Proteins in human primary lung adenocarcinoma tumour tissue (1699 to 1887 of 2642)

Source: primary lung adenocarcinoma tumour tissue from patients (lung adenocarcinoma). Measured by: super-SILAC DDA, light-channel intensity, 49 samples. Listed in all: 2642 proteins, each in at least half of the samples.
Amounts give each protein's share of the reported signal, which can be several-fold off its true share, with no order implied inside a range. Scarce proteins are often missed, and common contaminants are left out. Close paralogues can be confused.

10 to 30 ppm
Gene	Protein id	Description
ABHD14B	F8W9U3	Putative protein-lysine deacylase ABHD14B
ABI1	Q8IZP0	Abl interactor 1
ACAD9	Q9H845	Complex I assembly factor ACAD9, mitochondrial
ACADS	P16219	Short-chain specific acyl-CoA dehydrogenase, mitochondrial
AHSG	P02765	Alpha-2-HS-glycoprotein
APOL2	Q9BQE5	Apolipoprotein L2
ARMC1	Q9NVT9	Armadillo repeat-containing protein 1
ATP5PF	P18859	ATP synthase peripheral stalk subunit F6, mitochondrial
BCKDHB	P21953	2-oxoisovalerate dehydrogenase subunit beta, mitochondrial
CD163	Q86VB7	Scavenger receptor cysteine-rich type 1 protein M130
CERS2	Q96G23	Ceramide synthase 2
CES1	P23141	Liver carboxylesterase 1
CKMT1A	P12532	Creatine kinase U-type, mitochondrial
COPS6	Q7L5N1	COP9 signalosome complex subunit 6
CPT1A	P50416	Carnitine O-palmitoyltransferase 1, liver isoform
CSNK2A2	P19784	Casein kinase II subunit alpha'
DBT	P11182	Lipoamide acyltransferase component of branched-chain alpha-keto acid dehydrogenase complex, mitochondrial
DCPS	Q96C86	m7GpppX diphosphatase
DERA	Q9Y315	Deoxyribose-phosphate aldolase
EIF1AX	P47813	Eukaryotic translation initiation factor 1A, X-chromosomal
FAH	P16930	Fumarylacetoacetase
FTSJ3	Q8IY81	pre-rRNA 2'-O-ribose RNA methyltransferase FTSJ3
FXR2	P51116	RNA-binding protein FXR2
GFM1	Q96RP9	Elongation factor G, mitochondrial
GLRX	P35754	Glutaredoxin-1
GRB2	P62993	Growth factor receptor-bound protein 2
H6PD	O95479	GDH/6PGL endoplasmic bifunctional protein
HLA-DQB1	P01920	HLA class II histocompatibility antigen, DQ beta 1 chain
HPRT1	P00492	Hypoxanthine-guanine phosphoribosyltransferase
IKBIP	Q70UQ0	Inhibitor of nuclear factor kappa-B kinase-interacting protein
IPO4	Q8TEX9	Importin-4
JPT2	Q9H910	Jupiter microtubule associated homolog 2
KPNA2	P52292	Importin subunit alpha-1
LAMA4	Q16363	Laminin subunit alpha-4
LAMB3	Q13751	Laminin subunit beta-3
LSM3	P62310	U6 snRNA-associated Sm-like protein LSm3
MAPK3	P27361	Mitogen-activated protein kinase 3
MESD	Q14696	LRP chaperone MESD
MMGT1	Q8N4V1	ER membrane protein complex subunit 5
MRC1	P22897	Macrophage mannose receptor 1
MRPL15	Q9P015	Large ribosomal subunit protein uL15m
MRPL37	Q9BZE1	Large ribosomal subunit protein mL37
MRPS17	Q9Y2R5	Small ribosomal subunit protein uS17m
NIT1	Q86X76	Deaminated glutathione amidase
NIT2	Q9NQR4	Omega-amidase NIT2
NRBP1	Q9UHY1	Nuclear receptor-binding protein
NUP62	P37198	Nuclear pore glycoprotein p62
PAFAH1B3	Q15102	Platelet-activating factor acetylhydrolase IB subunit alpha1
PCYT1A	P49585	Choline-phosphate cytidylyltransferase A
PFN2	P35080	Profilin-2
PITRM1	Q5JRX3	Presequence protease, mitochondrial
PKP3	Q9Y446	Plakophilin-3
PMPCA	Q10713	Mitochondrial-processing peptidase subunit alpha
POLR2B	P30876	DNA-directed RNA polymerase II subunit RPB2
PRODH	O43272	Proline dehydrogenase 1, mitochondrial
PRPF6	O94906	Pre-mRNA-processing factor 6
PTGIS	Q16647	Prostacyclin synthase
PYM1	Q9BRP8	Partner of Y14 and mago
RAB35	Q15286	Ras-related protein Rab-35
RAD23A	P54725	UV excision repair protein RAD23 homolog A
RPA3	P35244	Replication protein A 14 kDa subunit
RUFY1	Q96T51	RUN and FYVE domain-containing protein 1
SAMM50	Q9Y512	Sorting and assembly machinery component 50 homolog
SELENBP1	Q13228	Methanethiol oxidase
SMU1	Q2TAY7	WD40 repeat-containing protein SMU1
SNX12	Q9UMY4	Sorting nexin-12
SPATS2L	Q9NUQ6	SPATS2-like protein
STAU1	O95793	Double-stranded RNA-binding protein Staufen homolog 1
SUGT1	Q9Y2Z0	Protein SGT1 homolog
SULT1A1	P50225	Sulfotransferase 1A1
TIPRL	O75663	TIP41-like protein
UBA3	Q8TBC4	NEDD8-activating enzyme E1 catalytic subunit
UBA6	A0AVT1	Ubiquitin-like modifier-activating enzyme 6
UBE2V1	Q13404	Ubiquitin-conjugating enzyme E2 variant 1
WASL	O00401	Actin nucleation-promoting factor WASL
XPNPEP1	Q9NQW7	Xaa-Pro aminopeptidase 1
YBX3	P16989	Y-box-binding protein 3

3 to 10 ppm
Gene name	Accession	Name
ABHD10	Q9NUJ1	Palmitoyl-protein thioesterase ABHD10, mitochondrial
ADSS2	P30520	Adenylosuccinate synthetase isozyme 2
ARF5	P84085	ADP-ribosylation factor 5
ARHGEF2	Q92974	Rho guanine nucleotide exchange factor 2
ATXN10	Q9UBB4	Ataxin-10
BCAM	P50895	Basal cell adhesion molecule
BPHL	Q86WA6	Serine hydrolase BPHL
BZW2	Q9Y6E2	eIF5-mimic protein 1
C1S	P09871	Complement C1s subcomponent
CAB39	Q9Y376	Calcium-binding protein 39
CGN	Q9P2M7	Cingulin
CLIC6	Q96NY7	Chloride intracellular channel protein 6
CRAT	P43155	Carnitine O-acetyltransferase
CSDE1	O75534	Cold shock domain-containing protein E1
CSK	P41240	Tyrosine-protein kinase CSK
CSTF1	Q05048	Cleavage stimulation factor subunit 1
CSTF2	P33240	Cleavage stimulation factor subunit 2
CTNNA2	P26232	Catenin alpha-2
CUL3	Q13618	Cullin-3
CYBA	P13498	Cytochrome b-245 light chain
DAP3	P51398	Small ribosomal subunit protein mS29
DTX3L	Q8TDB6	E3 ubiquitin-protein ligase DTX3L
DYNC1LI1	Q9Y6G9	Cytoplasmic dynein 1 light intermediate chain 1
DYNLT3	P51808	Dynein light chain Tctex-type 3
EBNA1BP2	Q99848	Probable rRNA-processing protein EBP2
EFEMP2	O95967	EGF-containing fibulin-like extracellular matrix protein 2
EIF2B4	Q9UI10	Translation initiation factor eIF2B subunit delta
EIF3J	O75822	Eukaryotic translation initiation factor 3 subunit J
ELOB	Q15370	Elongin-B
ELOVL1	Q9BW60	Very long chain fatty acid elongase 1
EMC1	Q8N766	ER membrane protein complex subunit 1
EPB41L2	O43491	Band 4.1-like protein 2
GBE1	Q04446	1,4-alpha-glucan-branching enzyme
GFUS	Q13630	GDP-L-fucose synthase
GIGYF2	Q6Y7W6	GRB10-interacting GYF protein 2
GIMAP4	Q9NUV9	GTPase IMAP family member 4
GLB1	P16278	Beta-galactosidase
GLOD4	Q9HC38	Glyoxalase domain-containing protein 4
GNL3	Q9BVP2	Guanine nucleotide-binding protein-like 3
GOLT1B	Q9Y3E0	Vesicle transport protein GOT1B
GOSR1	O95249	Golgi SNAP receptor complex member 1
GRPEL1	Q9HAV7	GrpE protein homolog 1, mitochondrial
GSTM1	P09488	Glutathione S-transferase Mu 1
HCLS1	P14317	Hematopoietic lineage cell-specific protein
HNRNPLL	Q8WVV9	Heterogeneous nuclear ribonucleoprotein L-like
IFI35	P80217	Interferon-induced 35 kDa protein
IGKV3-15	P01624	Immunoglobulin kappa variable 3-15
IRF2BP2	Q7Z5L9	Interferon regulatory factor 2-binding protein 2
LANCL2	Q9NS86	LanC-like protein 2
LUC7L2	Q9Y383	Putative RNA-binding protein Luc7-like 2
MACROD1	Q9BQ69	ADP-ribose glycohydrolase MACROD1
MCAM	P43121	Cell surface glycoprotein MUC18
MCCC2	Q9HCC0	Methylcrotonoyl-CoA carboxylase beta chain, mitochondrial
MCM4	P33991	DNA replication licensing factor MCM4
MCM6	Q14566	DNA replication licensing factor MCM6
MCM7	P33993	DNA replication licensing factor MCM7
MFSD10	Q14728	Major facilitator superfamily domain-containing protein 10
MOB1A/MOB1B	Q9H8S9	MOB kinase activator 1A
NDUFB8	O95169	NADH dehydrogenase [ubiquinone] 1 beta subcomplex subunit 8, mitochondrial
NECAP2	Q9NVZ3	Adaptin ear-binding coat-associated protein 2
NFKB1	P19838	Nuclear factor NF-kappa-B p105 subunit
NFKB2	Q00653	Nuclear factor NF-kappa-B p100 subunit
NHERF1	O14745	Na(+)/H(+) exchange regulatory cofactor NHE-RF1
NPM3	O75607	Nucleoplasmin-3
NPTN	Q9Y639	Neuroplastin
NRP1	O14786	Neuropilin-1
NSDHL	Q15738	Sterol-4-alpha-carboxylate 3-dehydrogenase, decarboxylating
PAWR	Q96IZ0	PRKC apoptosis WT1 regulator protein
PGAM5	A0A994J4Y8	Serine/threonine-protein phosphatase PGAM5, mitochondrial
PHPT1	Q9NRX4	14 kDa phosphohistidine phosphatase
PNPT1	Q8TCS8	Polyribonucleotide nucleotidyltransferase 1, mitochondrial
PPID	Q08752	Peptidyl-prolyl cis-trans isomerase D
PPP6C	O00743	Serine/threonine-protein phosphatase 6 catalytic subunit
PQBP1	O60828	Polyglutamine-binding protein 1
PRKAG1	P54619	5'-AMP-activated protein kinase subunit gamma-1
PRPF31	Q8WWY3	U4/U6 small nuclear ribonucleoprotein Prp31
PRPSAP2	O60256	Phosphoribosyl pyrophosphate synthase-associated protein 2
PRRC2C	Q9Y520	Protein PRRC2C
PSMD9	O00233	26S proteasome non-ATPase regulatory subunit 9
PTRHD1	Q6GMV3	Putative peptidyl-tRNA hydrolase PTRHD1
PTTG1IP	P53801	Pituitary tumor-transforming gene 1 protein-interacting protein
PXN	P49023	Paxillin
RAB8A	P61006	Ras-related protein Rab-8A
SACM1L	Q9NTJ5	Phosphatidylinositol-3-phosphatase SAC1
SEL1L	Q9UBV2	Protein sel-1 homolog 1
SERPING1	P05155	Plasma protease C1 inhibitor
SLC16A3	O15427	Monocarboxylate transporter 4
SLC1A5	Q15758	Neutral amino acid transporter B(0)
SMARCA5	O60264	SWI/SNF-related matrix-associated actin-dependent regulator of chromatin subfamily A member 5
SNAP23	O00161	Synaptosomal-associated protein 23
SNX18	Q96RF0	Sorting nexin-18
SON	P18583	Protein SON
SRSF4	Q08170	Serine/arginine-rich splicing factor 4
STX4	Q12846	Syntaxin-4
SUCLA2	Q9P2R7	Succinate--CoA ligase [ADP-forming] subunit beta, mitochondrial
TBCA	O75347	Tubulin-specific chaperone A
TCERG1	O14776	Transcription elongation regulator 1
TIMM44	O43615	Mitochondrial import inner membrane translocase subunit TIM44
TM9SF1	O15321	Transmembrane 9 superfamily member 1
TNPO3	Q9Y5L0	Transportin-3
TOLLIP	Q9H0E2	Toll-interacting protein
TXNRD2	Q9NNW7	Thioredoxin reductase 2, mitochondrial
UBE2K	P61086	Ubiquitin-conjugating enzyme E2 K
UBXN1	Q04323	UBX domain-containing protein 1
UPP1	Q16831	Uridine phosphorylase 1
UROD	P06132	Uroporphyrinogen decarboxylase
USP9X	Q93008	Ubiquitin carboxyl-terminal hydrolase 9X
VPS13C	Q709C8	Intermembrane lipid transfer protein VPS13C
VPS29	Q9UBQ0	Vacuolar protein sorting-associated protein 29
WASF2	Q9Y6W5	Actin-binding protein WASF2
WDR82	Q6UXN9	WD repeat-containing protein 82
YTHDF2	Q9Y5A9	YTH domain-containing family protein 2